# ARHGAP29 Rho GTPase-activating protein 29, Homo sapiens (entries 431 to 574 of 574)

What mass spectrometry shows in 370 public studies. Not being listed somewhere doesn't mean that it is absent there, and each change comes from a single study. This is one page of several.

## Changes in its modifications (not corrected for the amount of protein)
• S1185 phosphorylation (Q52LW3): 10% serum (10 min) vs untreated [human BT-474 cells]: 88× higher (n=4)
• S1185 phosphorylation (Q52LW3): 10% serum (10 min) vs untreated [human cardiac myocytes (HCM) in culture]: 4.8× higher (n=4)
• S1185 phosphorylation (Q52LW3): 10% serum (10 min) vs untreated [human DLD-1 cells]: 5.3× higher (n=4)
• S1185 phosphorylation (Q52LW3): Salmonella infection (30 min) vs uninfected [human HCT116 cells]: 1.6× higher (n=3)
• S1185 phosphorylation (Q52LW3): 10% serum (10 min) vs untreated [human ML-1 cells]: 2.8× higher (n=4)
• S1185 phosphorylation (Q52LW3): cisplatin for 24 h vs untreated, V5 control cells [human OVCAR5 ovarian cancer cells]: 1.8× lower (n=4)
• S1185 phosphorylation (Q52LW3): USP7 inhibitor (2 h) vs untreated [human retinal pigment epithelial cells]: 1.6× higher (n=3)
• S1185 phosphorylation (Q52LW3): USP7 inhibitor (4 h) vs untreated [human retinal pigment epithelial cells]: 1.8× higher (n=2)
• S1185 phosphorylation (Q52LW3): okadaic acid vs untreated [human retinal pigment epithelial cells]: 1.4× higher (n=3)
• S1185 phosphorylation (Q52LW3): LB-100 (4 µM, 12 h) vs untreated [human SW-480 colorectal adenocarcinoma cells]: 3.1× higher (n=4)
• S1185 and/or S1187 phosphorylation (Q52LW3): 2 µM rosiglitazone vs solvent control [differentiated human SGBS adipocytes at day 12]: 3.6× lower (n=4)
• S1187 phosphorylation (Q52LW3): 10% serum (10 min) vs untreated [human cardiac myocytes (HCM) in culture]: 61× higher (n=4)
• S1227 phosphorylation (Q52LW3): 10% serum (10 min) vs untreated [human HaCaT cells]: 5.4× higher (n=4)
• S1227 phosphorylation (Q52LW3): vvDD-IL2 vaccinia virus infection vs mock [human PANC-1 pancreatic carcinoma cells]: 2.5× higher (n=4)
• S171 phosphorylation (Q52LW3): 10% serum (10 min) vs untreated [human BT-474 cells]: 1.8× lower (n=4)
• S171 phosphorylation (Q52LW3): 10% serum (10 min) vs untreated [human DLD-1 cells]: 1.5× lower (n=4)
• S171 phosphorylation (Q52LW3): 10% serum (10 min) vs untreated [human HaCaT cells]: 1.5× lower (n=4)
• S171 phosphorylation (Q52LW3): long-term estrogen-deprived (LTED) vs parental, both serum-starved and unstimulated [human MCF7 breast cancer cells]: 16× higher (n=3)
• S171 phosphorylation (Q52LW3): 10% serum (10 min) vs untreated [human ML-1 cells]: 2× lower (n=4)
• S171 phosphorylation (Q52LW3): brigatinib (2.5 µM, 24 h) vs untreated [human OVCAR-8 ovarian cancer cells]: 1.7× lower (n=3)
• S171 phosphorylation (Q52LW3): vvDD-IL2 vaccinia virus infection vs mock [human PANC-1 pancreatic carcinoma cells]: 1.6× lower (n=4)
• S171 phosphorylation (Q52LW3): okadaic acid vs untreated [human retinal pigment epithelial cells]: 1.8× lower (n=3)
• S171 phosphorylation (Q52LW3): DYRK1B-SFB overexpression (doxycycline, 36 h) vs DYRK1B control line [human RPE1 epithelial cells]: 1.5× lower (n=2)
• S171 phosphorylation (Q52LW3): 10 µM ALGERNON (72 h) vs untreated [human U251 glioblastoma cells]: 6× higher (n=4)
• S176 phosphorylation (Q52LW3): PIM3 overexpression vs control [human liver cancer cells]: 1.8× higher (n=3)
• S176 phosphorylation (Q52LW3): brigatinib (2.5 µM, 24 h) vs untreated [human OVCAR-8 ovarian cancer cells]: 1.6× lower (n=3)
• S176 phosphorylation (Q52LW3): USP7 inhibitor (2 h) vs untreated [human retinal pigment epithelial cells]: 1.4× lower (n=3)
• S176 phosphorylation (Q52LW3): okadaic acid vs untreated [human retinal pigment epithelial cells]: 1.5× lower (n=3)
• S176 phosphorylation (Q52LW3): DYRK1B-SFB overexpression (doxycycline, 36 h) vs DYRK1B control line [human RPE1 epithelial cells]: 1.4× lower (n=2)
• S176 phosphorylation (Q52LW3): DYRK1A(WT)-SFB overexpression vs parental [human RPE-1 retinal pigment epithelial cells]: 1.7× lower (n=4)
• S176 phosphorylation (Q52LW3): kinase-dead DYRK1A(K188R)-SFB vs wild-type DYRK1A-SFB overexpression [human RPE-1 retinal pigment epithelial cells]: 1.4× higher (n=4)
• S176 phosphorylation (Q52LW3): 10 µM ALGERNON (72 h) vs untreated [human U251 glioblastoma cells]: 7.1× higher (n=4)
• S176 and/or S179 phosphorylation (Q52LW3): vvDD-IL2 vaccinia virus infection vs mock [human PANC-1 pancreatic carcinoma cells]: 1.6× lower (n=4)
• S179 phosphorylation (Q52LW3): 10% serum (10 min) vs untreated [human cardiac myocytes (HCM) in culture]: 2.9× higher (n=4)
• S179 phosphorylation (Q52LW3): 10% serum (10 min) vs untreated [human DLD-1 cells]: 1.8× higher (n=4)
• S179 phosphorylation (Q52LW3): 10% serum (10 min) vs untreated [human HaCaT cells]: 4.9× higher (n=4)
• S179 phosphorylation (Q52LW3): PIM3 overexpression vs control [human liver cancer cells]: 1.9× higher (n=3)
• S179 phosphorylation (Q52LW3): 10% serum (10 min) vs untreated [human ML-1 cells]: 2.1× higher (n=4)
• S179 phosphorylation (Q52LW3): cisplatin for 24 h vs untreated, V5 control cells [human OVCAR5 ovarian cancer cells]: 1.6× higher (n=4)
• S179 phosphorylation (Q52LW3): cisplatin for 24 h vs untreated, V5-CT45 cells [human OVCAR5 ovarian cancer cells]: 1.6× higher (n=4)
• S179 phosphorylation (Q52LW3): DYRK1B-SFB overexpression (doxycycline, 36 h) vs DYRK1B control line [human RPE1 epithelial cells]: 1.5× higher (n=2)
• S179 phosphorylation (Q52LW3): DYRK1A(WT)-SFB overexpression vs parental [human RPE-1 retinal pigment epithelial cells]: 1.9× lower (n=4)
• S179 phosphorylation (Q52LW3): kinase-dead DYRK1A(K188R)-SFB vs wild-type DYRK1A-SFB overexpression [human RPE-1 retinal pigment epithelial cells]: 1.3× higher (n=4)
• S183 phosphorylation (Q52LW3): cisplatin for 24 h vs untreated, V5-CT45 cells [human OVCAR5 ovarian cancer cells]: 2.3× higher (n=4)
• S190 phosphorylation (Q52LW3): Salmonella infection (30 min) vs uninfected [human HCT116 cells]: 1.6× higher (n=3)
• S190 phosphorylation (Q52LW3): Salmonella infection (2 h) vs uninfected [human HCT116 cells]: 1.8× higher (n=3)
• S190 phosphorylation (Q52LW3): cisplatin for 24 h vs untreated, V5 control cells [human OVCAR5 ovarian cancer cells]: 2.6× lower (n=4)
• S190 phosphorylation (Q52LW3): USP7 inhibitor (2 h) vs untreated [human retinal pigment epithelial cells]: 1.7× higher (n=3)
• S190 phosphorylation (Q52LW3): USP7 inhibitor (4 h) vs untreated [human retinal pigment epithelial cells]: 1.8× higher (n=2)
• S21 phosphorylation (Q52LW3): 10% serum (10 min) vs untreated [human BT-474 cells]: 5× lower (n=4)
• S21 phosphorylation (Q52LW3): 10% serum (10 min) vs untreated [human DLD-1 cells]: 3.2× lower (n=4)
• S21 phosphorylation (Q52LW3): 10% serum (10 min) vs untreated [human ML-1 cells]: 2.5× lower (n=4)
• S356 phosphorylation (Q52LW3): CT45 siRNA vs control siRNA, untreated [human 59M ovarian cancer cells]: 2.5× lower (n=4)
• S356 phosphorylation (Q52LW3): LB-100 (4 µM, 12 h) vs untreated [human SW-480 colorectal adenocarcinoma cells]: 2.2× lower (n=4)
• S357 phosphorylation (Q52LW3): hypoxia and glucose deprivation vs normoxia and glucose-replete [human 5637 bladder cancer cells]: quantified only in 5637 normoxia (n=3)
• S357 phosphorylation (Q52LW3): CT45 siRNA vs control siRNA, untreated [human 59M ovarian cancer cells]: 2.4× lower (n=4)
• S357 phosphorylation (Q52LW3): 10% serum (10 min) vs untreated [human cardiac myocytes (HCM) in culture]: 3.4× higher (n=4)
• S357 phosphorylation (Q52LW3): 10% serum (10 min) vs untreated [human HaCaT cells]: 5.9× higher (n=4)
• S357 phosphorylation (Q52LW3): DYRK1A(WT)-SFB overexpression vs parental [human RPE-1 retinal pigment epithelial cells]: 1.4× lower (n=4)
• S357 phosphorylation (Q52LW3): LB-100 (4 µM, 12 h) vs untreated [human SW-480 colorectal adenocarcinoma cells]: 2× lower (n=4)
• S492 phosphorylation (Q52LW3): 10% serum (10 min) vs untreated [human cardiac myocytes (HCM) in culture]: 3.6× higher (n=4)
• S499 phosphorylation (Q52LW3): CT45 siRNA vs control siRNA, untreated [human 59M ovarian cancer cells]: 2.1× lower (n=4)
• S499 phosphorylation (Q52LW3): HBSS starvation (1 h) vs fed DMEM [human A549 cells]: 2.5× higher (n=6)
• S499 phosphorylation (Q52LW3): 10% serum (10 min) vs untreated [human HaCaT cells]: 1.7× higher (n=4)
• S499 phosphorylation (Q52LW3): calcium ionophore-derived EVs (30 min) vs PBS [human HMEC-1 microvascular endothelial cells]: 1.6× lower (n=3)
• S499 phosphorylation (Q52LW3): DYRK1A(WT)-SFB overexpression vs parental [human RPE-1 retinal pigment epithelial cells]: 2× lower (n=4)
• S499 phosphorylation (Q52LW3): kinase-dead DYRK1A(K188R)-SFB vs wild-type DYRK1A-SFB overexpression [human RPE-1 retinal pigment epithelial cells]: 1.8× higher (n=4)
• S499 phosphorylation (Q52LW3): differentiated adipocytes (solvent) vs preadipocytes [differentiated human SGBS adipocytes at day 12 vs human SGBS preadipocytes]: quantified only in solvent (n=4)
• S499 phosphorylation (Q52LW3): 10 µM L41 (72 h) vs untreated [human U251 glioblastoma cells]: 3.1× lower (n=4)
• S519 phosphorylation (Q52LW3): CT45 siRNA vs control siRNA, untreated [human 59M ovarian cancer cells]: 2.1× lower (n=4)
• S519 phosphorylation (Q52LW3): MRTX1257 (72 h) vs DMSO [human NCI-H358 lung cancer cells]: 1.4× higher (n=4)
• S519 phosphorylation (Q52LW3): cisplatin for 24 h vs untreated, V5-CT45 cells [human OVCAR5 ovarian cancer cells]: 1.7× lower (n=4)
• S519 phosphorylation (Q52LW3): 10 µM L41 (72 h) vs untreated [human U251 glioblastoma cells]: 2.9× lower (n=4)
• S521 phosphorylation (Q52LW3): 10% serum (10 min) vs untreated [human cardiac myocytes (HCM) in culture]: 1.8× higher (n=4)
• S521 phosphorylation (Q52LW3): 10% serum (10 min) vs untreated [human HaCaT cells]: 5× higher (n=4)
• S521 phosphorylation (Q52LW3): vvDD-IL2 vaccinia virus infection vs mock [human PANC-1 pancreatic carcinoma cells]: 1.5× higher (n=4)
• S521 phosphorylation (Q52LW3): differentiated adipocytes (solvent) vs preadipocytes [differentiated human SGBS adipocytes at day 12 vs human SGBS preadipocytes]: 3.8× higher (n=4)
• S528 phosphorylation (Q52LW3): 10% serum (10 min) vs untreated [human cardiac myocytes (HCM) in culture]: 2.9× lower (n=4)
• S552 phosphorylation (Q52LW3): DYRK1B-SFB overexpression (doxycycline, 36 h) vs DYRK1B control line [human RPE1 epithelial cells]: 1.4× lower (n=2)
• S559 phosphorylation (Q52LW3): Salmonella infection (30 min) vs uninfected [human HCT116 cells]: 1.9× higher (n=3)
• S559 phosphorylation (Q52LW3): Salmonella infection (2 h) vs uninfected [human HCT116 cells]: 1.5× higher (n=3)
• S559 phosphorylation (Q52LW3): 500 nM HSND80 (4 h) vs DMSO [human MDA-MB-231 breast cancer cells]: 2.5× lower (n=4)
• S559 phosphorylation (Q52LW3): cisplatin for 24 h vs untreated, V5-CT45 cells [human OVCAR5 ovarian cancer cells]: 3× lower (n=4)
• S559 phosphorylation (Q52LW3): DYRK1B-SFB overexpression (doxycycline, 36 h) vs DYRK1B control line [human RPE1 epithelial cells]: 1.3× higher (n=2)
• S559 phosphorylation (Q52LW3): DYRK1A(WT)-SFB overexpression vs parental [human RPE-1 retinal pigment epithelial cells]: 1.9× lower (n=4)
• S559 phosphorylation (Q52LW3): kinase-dead DYRK1A(K188R)-SFB vs wild-type DYRK1A-SFB overexpression [human RPE-1 retinal pigment epithelial cells]: 1.4× higher (n=4)
• S559 phosphorylation (Q52LW3): 2 µM rosiglitazone vs solvent control [differentiated human SGBS adipocytes at day 12]: 4.5× lower (n=4)
• S559 phosphorylation (Q52LW3): differentiated adipocytes (solvent) vs preadipocytes [differentiated human SGBS adipocytes at day 12 vs human SGBS preadipocytes]: quantified only in solvent (n=4)
• S572 phosphorylation (Q52LW3): CT45 siRNA vs control siRNA, carboplatin [human 59M ovarian cancer cells]: quantified only in siCtrl carboplatin (n=4)
• S572 phosphorylation (Q52LW3): 10% serum (10 min) vs untreated [human ML-1 cells]: 2.1× higher (n=4)
• S572 phosphorylation (Q52LW3): cisplatin for 24 h vs untreated, V5-CT45 cells [human OVCAR5 ovarian cancer cells]: 4.2× higher (n=4)
• S572 phosphorylation (Q52LW3): DYRK1B-SFB overexpression (doxycycline, 36 h) vs DYRK1B control line [human RPE1 epithelial cells]: 1.8× higher (n=2)
• S572 phosphorylation (Q52LW3): 10 µM L41 (72 h) vs untreated [human U251 glioblastoma cells]: 2.3× lower (n=4)
• S589 phosphorylation (Q52LW3): 10% serum (10 min) vs untreated [human HaCaT cells]: 9.8× higher (n=4)
• S589 phosphorylation (Q52LW3): 500 nM HSND80 (4 h) vs DMSO [human MDA-MB-231 breast cancer cells]: 2.1× lower (n=4)
• S589 phosphorylation (Q52LW3): 10% serum (10 min) vs untreated [human ML-1 cells]: 2.4× higher (n=4)
• S589 phosphorylation (Q52LW3): cisplatin for 24 h vs untreated, V5 control cells [human OVCAR5 ovarian cancer cells]: 2.5× higher (n=4)
• S589 phosphorylation (Q52LW3): cisplatin for 24 h vs untreated, V5-CT45 cells [human OVCAR5 ovarian cancer cells]: 3.7× higher (n=4)
• S898 phosphorylation (Q52LW3): brigatinib (2.5 µM, 24 h) vs untreated [human OVCAR-8 ovarian cancer cells]: 1.4× lower (n=3)
• S913 phosphorylation (Q52LW3): 10% serum (10 min) vs untreated [human BT-474 cells]: 2.1× higher (n=4)
• S913 phosphorylation (Q52LW3): 10% serum (10 min) vs untreated [human cardiac myocytes (HCM) in culture]: 1.9× higher (n=4)
• S913 phosphorylation (Q52LW3): 10% serum (10 min) vs untreated [human DLD-1 cells]: 5.3× higher (n=4)
• S913 phosphorylation (Q52LW3): MRTX1257 (24 h) vs DMSO [human NCI-H358 lung cancer cells]: 2.7× lower (n=4)
• S913 phosphorylation (Q52LW3): 10% serum (10 min) vs untreated [human HaCaT cells]: 3.8× higher (n=4)
• S913 phosphorylation (Q52LW3): Salmonella infection (2 h) vs uninfected [human HCT116 cells]: 1.6× higher (n=3)
• S913 phosphorylation (Q52LW3): calcium ionophore-derived EVs (30 min) vs PBS [human HMEC-1 microvascular endothelial cells]: 2.9× higher (n=3)
• S913 phosphorylation (Q52LW3): MRTX1257 (24 h) vs DMSO [human MIA PaCa-2 pancreatic cancer cells]: 2× lower (n=4)
• S913 phosphorylation (Q52LW3): 10% serum (10 min) vs untreated [human MIA PaCa-2 cells]: 1.7× higher (n=4)
• S913 phosphorylation (Q52LW3): 10% serum (10 min) vs untreated [human ML-1 cells]: 1.9× higher (n=4)
• S913 phosphorylation (Q52LW3): cisplatin for 24 h vs untreated, V5 control cells [human OVCAR5 ovarian cancer cells]: 2.1× lower (n=4)
• S913 phosphorylation (Q52LW3): cisplatin for 24 h vs untreated, V5-CT45 cells [human OVCAR5 ovarian cancer cells]: 2.4× lower (n=4)
• S913 phosphorylation (Q52LW3): hypoxia and glucose deprivation vs normoxia and glucose-replete [human T24 bladder cancer cells]: 3.6× lower (n=3)
• S913 phosphorylation (Q52LW3): 10 µM L41 (72 h) vs untreated [human U251 glioblastoma cells]: 2.5× lower (n=4)
• S930 phosphorylation (Q52LW3): calcium ionophore-derived EVs (30 min) vs PBS [human HMEC-1 microvascular endothelial cells]: 1.8× lower (n=3)
• S930 phosphorylation (Q52LW3): 10% serum (10 min) vs untreated [human ML-1 cells]: 2.1× lower (n=4)
• S930 phosphorylation (Q52LW3): cisplatin for 24 h vs untreated, V5-CT45 cells [human OVCAR5 ovarian cancer cells]: 4.2× lower (n=4)
• S930 phosphorylation (Q52LW3): vvDD-IL2 vaccinia virus infection vs mock [human PANC-1 pancreatic carcinoma cells]: 2.1× lower (n=4)
• S930 phosphorylation (Q52LW3): kinase-dead DYRK1A(K188R)-SFB vs wild-type DYRK1A-SFB overexpression [human RPE-1 retinal pigment epithelial cells]: 2.2× higher (n=4)
• S930 phosphorylation (Q52LW3): 10 µM L41 (72 h) vs untreated [human U251 glioblastoma cells]: 2.8× lower (n=4)
• S937 phosphorylation (Q52LW3): cisplatin for 24 h vs untreated, V5-CT45 cells [human OVCAR5 ovarian cancer cells]: quantified only in CT45 untreated (n=4)
• S949 phosphorylation (Q52LW3): Salmonella infection (30 min) vs uninfected [human HCT116 cells]: 2× higher (n=3)
• S949 phosphorylation (Q52LW3): Salmonella infection (2 h) vs uninfected [human HCT116 cells]: 1.9× higher (n=3)
• S949 phosphorylation (Q52LW3): calcium ionophore-derived EVs (30 min) vs PBS [human HMEC-1 microvascular endothelial cells]: 2.4× lower (n=3)
• S949 phosphorylation (Q52LW3): long-term estrogen-deprived (LTED) vs parental, both serum-starved and unstimulated [human MCF7 breast cancer cells]: 15× higher (n=3)
• S949 phosphorylation (Q52LW3): cisplatin for 24 h vs untreated, V5-CT45 cells [human OVCAR5 ovarian cancer cells]: 1.6× lower (n=4)
• S949 phosphorylation (Q52LW3): brigatinib (2.5 µM, 24 h) vs untreated [human OVCAR-8 ovarian cancer cells]: 1.6× lower (n=3)
• S949 phosphorylation (Q52LW3): okadaic acid vs untreated [human retinal pigment epithelial cells]: 1.4× lower (n=3)
• S949 phosphorylation (Q52LW3): DYRK1A(WT)-SFB overexpression vs parental [human RPE-1 retinal pigment epithelial cells]: 1.7× lower (n=4)
• S949 phosphorylation (Q52LW3): 4 days vs 0 min of differentiation [human pluripotent stem cells differentiating into cerebral organoids]: 2.4× higher (n=4)
• S949 phosphorylation (Q52LW3): hypoxia and glucose deprivation vs normoxia and glucose-replete [human T24 bladder cancer cells]: 2.4× lower (n=3)
• S949 phosphorylation (Q52LW3): 10 µM L41 (72 h) vs untreated [human U251 glioblastoma cells]: 4.6× lower (n=4)
• S98 phosphorylation (Q52LW3): 10% serum (10 min) vs untreated [human BT-474 cells]: 2.1× lower (n=4)
• S98 phosphorylation (Q52LW3): 10% serum (10 min) vs untreated [human DLD-1 cells]: 1.7× lower (n=4)
• S98 phosphorylation (Q52LW3): 10% serum (10 min) vs untreated [human HaCaT cells]: 1.5× lower (n=4)
• S98 phosphorylation (Q52LW3): 10% serum (10 min) vs untreated [human ML-1 cells]: 1.8× lower (n=4)
• S98 phosphorylation (Q52LW3): brigatinib (2.5 µM, 24 h) vs untreated [human OVCAR-8 ovarian cancer cells]: 1.8× lower (n=3)
• S98 phosphorylation (Q52LW3): vvDD-IL2 vaccinia virus infection vs mock [human PANC-1 pancreatic carcinoma cells]: 1.8× lower (n=4)
• S98 phosphorylation (Q52LW3): 10 µM L41 (72 h) vs untreated [human U251 glioblastoma cells]: 3× lower (n=4)
• T1010 phosphorylation (Q52LW3): MRTX1257 (72 h) vs DMSO [human NCI-H358 lung cancer cells]: 2.3× higher (n=4)
• T1010 phosphorylation (Q52LW3): vvDD-IL2 vaccinia virus infection vs mock [human PANC-1 pancreatic carcinoma cells]: 1.5× lower (n=4)
• T1010 phosphorylation (Q52LW3): DYRK1B-SFB overexpression (doxycycline, 36 h) vs DYRK1B control line [human RPE1 epithelial cells]: 3.7× lower (n=2)
• T22 phosphorylation (Q52LW3): 10% serum (10 min) vs untreated [human HaCaT cells]: 2.7× lower (n=4)
• T534 phosphorylation (Q52LW3): DYRK1A(WT)-SFB overexpression vs parental [human RPE-1 retinal pigment epithelial cells]: 2× lower (n=4)
• T948 phosphorylation (Q52LW3): DYRK1B-SFB overexpression (doxycycline, 36 h) vs DYRK1B control line [human RPE1 epithelial cells]: 1.3× lower (n=2)